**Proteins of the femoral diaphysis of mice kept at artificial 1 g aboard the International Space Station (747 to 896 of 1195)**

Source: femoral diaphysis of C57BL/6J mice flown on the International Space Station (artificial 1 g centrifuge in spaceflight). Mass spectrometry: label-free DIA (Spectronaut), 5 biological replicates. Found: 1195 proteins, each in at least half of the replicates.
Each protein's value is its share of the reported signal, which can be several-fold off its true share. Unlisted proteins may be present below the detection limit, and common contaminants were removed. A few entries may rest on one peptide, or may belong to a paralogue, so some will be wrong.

| Rank | Gene | Name | Share (ppm) | Seen in |
| --- | --- | --- | --- | --- |
| 747 | Fkbp3 | Peptidyl-prolyl cis-trans isomerase FKBP3 | 12 | 5/5 |
| 748 | Septin9 | Septin-9 | 12 | 5/5 |
| 749 | Slpi | Antileukoproteinase | 12 | 4/5 |
| 750 | Gar1 | H/ACA ribonucleoprotein complex subunit 1 | 12 | 5/5 |
| 751 | Fgfr1 | Fibroblast growth factor receptor 1 | 12 | 5/5 |
| 752 | Ltbp2 | Latent-transforming growth factor beta-binding protein 2 | 12 | 5/5 |
| 753 | Psmc2 | 26S proteasome regulatory subunit 7 | 12 | 5/5 |
| 754 | Sdha | Succinate dehydrogenase [ubiquinone] flavoprotein subunit, mitochondrial | 12 | 5/5 |
| 755 | Hnrnpa0 | Heterogeneous nuclear ribonucleoprotein A0 | 12 | 5/5 |
| 756 | Psma7 | Proteasome subunit alpha type-7 | 12 | 5/5 |
| 757 | Dspp | Dentin sialophosphoprotein | 12 | 5/5 |
| 758 | Myom1 | Myomesin-1 | 12 | 5/5 |
| 759 | Mtpn | Myotrophin | 12 | 5/5 |
| 760 | Lims1 | LIM and senescent cell antigen-like-containing domain protein 1 | 12 | 5/5 |
| 761 | Selenom | Selenoprotein M | 12 | 5/5 |
| 762 | Ywhaq | 14-3-3 protein theta | 12 | 5/5 |
| 763 | Dpy30 | Protein dpy-30 homolog | 12 | 5/5 |
| 764 | Atp6v1b2 | V-type proton ATPase subunit B, brain isoform | 11 | 5/5 |
| 765 | Myg1 | MYG1 exonuclease | 11 | 5/5 |
| 766 | Vasp | Vasodilator-stimulated phosphoprotein | 11 | 5/5 |
| 767 | Anxa6 | Annexin A6 | 11 | 5/5 |
| 768 | Qdpr | Dihydropteridine reductase | 11 | 5/5 |
| 769 | Ctsh | Pro-cathepsin H | 11 | 5/5 |
| 770 | Ctsf | Cathepsin F | 11 | 5/5 |
| 771 | Crk | Adapter molecule crk | 11 | 5/5 |
| 772 | Aldh9a1 | 4-trimethylaminobutyraldehyde dehydrogenase | 11 | 5/5 |
| 773 | Tmsb10 | Thymosin beta-10 | 11 | 5/5 |
| 774 | Fhl3 | Four and a half LIM domains protein 3 | 11 | 5/5 |
| 775 | Ecm1 | Extracellular matrix protein 1 | 11 | 5/5 |
| 776 | Cpq | Carboxypeptidase Q | 11 | 5/5 |
| 777 | Aprt | Adenine phosphoribosyltransferase | 11 | 5/5 |
| 778 | Lgals9 | Galectin-9 | 11 | 5/5 |
| 779 | Atic | Bifunctional purine biosynthesis protein ATIC | 11 | 5/5 |
| 780 | Dctn1 | Dynactin subunit 1 | 11 | 5/5 |
| 781 | Atp5mf | ATP synthase F(0) complex subunit f, mitochondrial | 11 | 5/5 |
| 782 | Ndufb4 | NADH dehydrogenase [ubiquinone] 1 beta subcomplex subunit 4 | 11 | 4/5 |
| 783 | Axl | Tyrosine-protein kinase receptor UFO | 11 | 5/5 |
| 784 | Cast | Calpastatin | 11 | 5/5 |
| 785 | Pcbp2 | Poly(rC)-binding protein 2 | 11 | 5/5 |
| 786 | Nudt21 | Cleavage and polyadenylation specificity factor subunit 5 | 11 | 5/5 |
| 787 | Atp5f1e | ATP synthase F(1) complex subunit epsilon, mitochondrial | 11 | 4/5 |
| 788 | Pld4 | 5'-3' exonuclease PLD4 | 11 | 5/5 |
| 789 | Ezr | Ezrin | 10 | 5/5 |
| 790 | Fstl1 | Follistatin-related protein 1 | 10 | 5/5 |
| 791 | Fgb | Fibrinogen beta chain | 10 | 5/5 |
| 792 | G3bp1 | Ras GTPase-activating protein-binding protein 1 | 10 | 5/5 |
| 793 | Npnt | Nephronectin | 10 | 5/5 |
| 794 | Atp5f1c | ATP synthase F(1) complex subunit gamma, mitochondrial | 10 | 5/5 |
| 795 | Hprt1 | Hypoxanthine-guanine phosphoribosyltransferase | 10 | 5/5 |
| 796 | Igfals | Insulin-like growth factor-binding protein complex acid labile subunit | 10 | 5/5 |
| 797 | Elob | Elongin-B | 10 | 5/5 |
| 798 | Acyp1 | Acylphosphatase-1 | 10 | 5/5 |
| 799 | Hars1 | Histidine--tRNA ligase, cytoplasmic | 10 | 5/5 |
| 800 | Stip1 | Stress-induced-phosphoprotein 1 | 10 | 5/5 |
| 801 | Psmg2 | Proteasome assembly chaperone 2 | 10 | 5/5 |
| 802 | Psmb8 | Proteasome subunit beta type-8 | 10 | 5/5 |
| 803 | Cryz | Quinone oxidoreductase | 10 | 5/5 |
| 804 | Prpf19 | Pre-mRNA-processing factor 19 | 10 | 5/5 |
| 805 | Fbln2 | Fibulin-2 | 10 | 5/5 |
| 806 | Emilin1 | EMILIN-1 | 10 | 5/5 |
| 807 | Immt | MICOS complex subunit Mic60 | 9.9 | 5/5 |
| 808 | Rpl24 | Large ribosomal subunit protein eL24 | 9.9 | 5/5 |
| 809 | Ccn2 | CCN family member 2 | 9.8 | 5/5 |
| 810 | Trmt112 | Multifunctional methyltransferase subunit TRM112-like protein | 9.7 | 5/5 |
| 811 | Epb41l2 | Band 4.1-like protein 2 | 9.7 | 5/5 |
| 812 | Edf1 | Endothelial differentiation-related factor 1 | 9.7 | 5/5 |
| 813 | Bub3 | Mitotic checkpoint protein BUB3 | 9.6 | 5/5 |
| 814 | Ppp1cb | Serine/threonine-protein phosphatase PP1-beta catalytic subunit | 9.6 | 5/5 |
| 815 | Uba1 | Ubiquitin-like modifier-activating enzyme 1 | 9.6 | 5/5 |
| 816 | Prps1 | Ribose-phosphate pyrophosphokinase 1 | 9.6 | 5/5 |
| 817 | Atp6v1g1 | V-type proton ATPase subunit G 1 | 9.6 | 5/5 |
| 818 | Actn2 | Alpha-actinin-2 | 9.6 | 5/5 |
| 819 | Ppp1ca | Serine/threonine-protein phosphatase PP1-alpha catalytic subunit | 9.5 | 5/5 |
| 820 | Cat | Catalase | 9.5 | 5/5 |
| 821 | Celf2 | CUGBP Elav-like family member 2 | 9.5 | 5/5 |
| 822 | Cadm1 | Cell adhesion molecule 1 | 9.4 | 5/5 |
| 823 | Ptprz1 | Receptor-type tyrosine-protein phosphatase zeta | 9.4 | 5/5 |
| 824 | Clhc1 | Clathrin heavy chain linker domain-containing protein 1 | 9.3 | 5/5 |
| 825 | Arpc1a | Actin-related protein 2/3 complex subunit 1A | 9.3 | 5/5 |
| 826 | Pals2 | Protein PALS2 | 9.1 | 5/5 |
| 827 | Nme1 | Nucleoside diphosphate kinase A | 8.9 | 5/5 |
| 828 | Cnn3 | Calponin-3 | 8.8 | 4/5 |
| 829 | Ruvbl2 | RuvB-like 2 | 8.8 | 5/5 |
| 830 | Vps29 | Vacuolar protein sorting-associated protein 29 | 8.7 | 5/5 |
| 831 | Lamtor5 | Ragulator complex protein LAMTOR5 | 8.7 | 5/5 |
| 832 | Itgbl1 | Integrin beta-like protein 1 | 8.7 | 5/5 |
| 833 | Ndufs4 | NADH dehydrogenase [ubiquinone] iron-sulfur protein 4, mitochondrial | 8.6 | 5/5 |
| 834 | Plbd2 | Putative phospholipase B-like 2 | 8.5 | 5/5 |
| 835 | H2-Q10 | H-2 class I histocompatibility antigen, Q10 alpha chain | 8.5 | 5/5 |
| 836 | Stc2 | Stanniocalcin-2 | 8.5 | 5/5 |
| 837 | Psmc3 | 26S proteasome regulatory subunit 6A | 8.5 | 5/5 |
| 838 | Dars1 | Aspartate--tRNA ligase, cytoplasmic | 8.5 | 4/5 |
| 839 | Gpd2 | Glycerol-3-phosphate dehydrogenase, mitochondrial | 8.4 | 5/5 |
| 840 | Hsd17b10 | 3-hydroxyacyl-CoA dehydrogenase type-2 | 8.4 | 5/5 |
| 841 | Gns | N-acetylglucosamine-6-sulfatase | 8.3 | 5/5 |
| 842 | Acadm | Medium-chain specific acyl-CoA dehydrogenase, mitochondrial | 8.2 | 5/5 |
| 843 | Czib | CXXC motif containing zinc binding protein | 8.2 | 5/5 |
| 844 | Prdx4 | Peroxiredoxin-4 | 8.1 | 5/5 |
| 845 | Rpl9 | Large ribosomal subunit protein uL6 | 8.1 | 5/5 |
| 846 | Pcsk9 | Proprotein convertase subtilisin/kexin type 9 | 8 | 5/5 |
| 847 | Mt2 | Metallothionein-2 | 8 | 5/5 |
| 848 | Csrp2 | Cysteine and glycine-rich protein 2 | 7.9 | 5/5 |
| 849 | Hspb1 | Heat shock protein beta-1 | 7.9 | 5/5 |
| 850 | Cyb5a | Cytochrome b5 | 7.9 | 5/5 |
| 851 | Cdv3 | Protein CDV3 | 7.8 | 5/5 |
| 852 | Glrx3 | Glutaredoxin-3 | 7.8 | 5/5 |
| 853 | Rida | 2-iminobutanoate/2-iminopropanoate deaminase | 7.8 | 5/5 |
| 854 | Cltb | Clathrin light chain B | 7.8 | 5/5 |
| 855 | Chchd3 | MICOS complex subunit Mic19 | 7.7 | 5/5 |
| 856 | Snrnp40 | U5 small nuclear ribonucleoprotein 40 kDa protein | 7.7 | 5/5 |
| 857 | Htra3 | Serine protease HTRA3 | 7.7 | 5/5 |
| 858 | Pak2 | Serine/threonine-protein kinase PAK 2 | 7.7 | 5/5 |
| 859 | Tfpi2 | Tissue factor pathway inhibitor 2 | 7.6 | 5/5 |
| 860 | Pea15 | Astrocytic phosphoprotein PEA-15 | 7.6 | 5/5 |
| 861 | Rabif | Guanine nucleotide exchange factor MSS4 | 7.6 | 5/5 |
| 862 | Srp9 | Signal recognition particle 9 kDa protein | 7.5 | 5/5 |
| 863 | Chp1 | Calcineurin B homologous protein 1 | 7.5 | 5/5 |
| 864 | P01843 | Ig lambda-1 chain C region | 7.5 | 5/5 |
| 865 | Sf3a1 | Splicing factor 3A subunit 1 | 7.5 | 5/5 |
| 866 | Adss1 | Adenylosuccinate synthetase isozyme 1 | 7.4 | 5/5 |
| 867 | Cops4 | COP9 signalosome complex subunit 4 | 7.4 | 5/5 |
| 868 | Chmp1b1 | Charged multivesicular body protein 1B1 | 7.4 | 5/5 |
| 869 | Lsm7 | U6 snRNA-associated Sm-like protein LSm7 | 7.4 | 5/5 |
| 870 | Twf2 | Twinfilin-2 | 7.3 | 5/5 |
| 871 | Cnbp | CCHC-type zinc finger nucleic acid binding protein | 7.3 | 5/5 |
| 872 | Cryab | Alpha-crystallin B chain | 7.3 | 5/5 |
| 873 | Bola1 | BolA-like protein 1 | 7.3 | 5/5 |
| 874 | Vbp1 | Prefoldin subunit 3 | 7.2 | 5/5 |
| 875 | Ndufs1 | NADH-ubiquinone oxidoreductase 75 kDa subunit, mitochondrial | 7.2 | 5/5 |
| 876 | Arsb | Arylsulfatase B | 7.2 | 5/5 |
| 877 | Cs | Citrate synthase, mitochondrial | 7.2 | 5/5 |
| 878 | Ilf3 | Interleukin enhancer-binding factor 3 | 7.1 | 5/5 |
| 879 | Hadh | Hydroxyacyl-coenzyme A dehydrogenase, mitochondrial | 7.1 | 5/5 |
| 880 | Eef1d | Elongation factor 1-delta | 7.1 | 5/5 |
| 881 | Cbfb | Core-binding factor subunit beta | 7.1 | 5/5 |
| 882 | Prr15 | Proline-rich protein 15 | 7.1 | 4/5 |
| 883 | Sae1 | SUMO-activating enzyme subunit 1 | 7.1 | 5/5 |
| 884 | Pura | Transcriptional activator protein Pur-alpha | 6.9 | 5/5 |
| 885 | Uqcrfs1 | Cytochrome b-c1 complex subunit Rieske, mitochondrial | 6.9 | 5/5 |
| 886 | Pfdn6 | Prefoldin subunit 6 | 6.9 | 5/5 |
| 887 | Ddost | Dolichyl-diphosphooligosaccharide--protein glycosyltransferase 48 kDa subunit | 6.8 | 5/5 |
| 888 | Rrbp1 | Ribosome-binding protein 1 | 6.8 | 5/5 |
| 889 | Blvra | Biliverdin reductase A | 6.8 | 5/5 |
| 890 | Ctsa | Lysosomal protective protein | 6.7 | 5/5 |
| 891 | Cirbp | Cold-inducible RNA-binding protein | 6.7 | 5/5 |
| 892 | Ndufa13 | NADH dehydrogenase [ubiquinone] 1 alpha subcomplex subunit 13 | 6.7 | 5/5 |
| 893 | Tpm4 | Tropomyosin alpha-4 chain | 6.7 | 5/5 |
| 894 | Acads | Short-chain specific acyl-CoA dehydrogenase, mitochondrial | 6.6 | 4/5 |
| 895 | Septin11 | Septin-11 | 6.6 | 5/5 |
| 896 | Bin1 | Myc box-dependent-interacting protein 1 | 6.5 | 5/5 |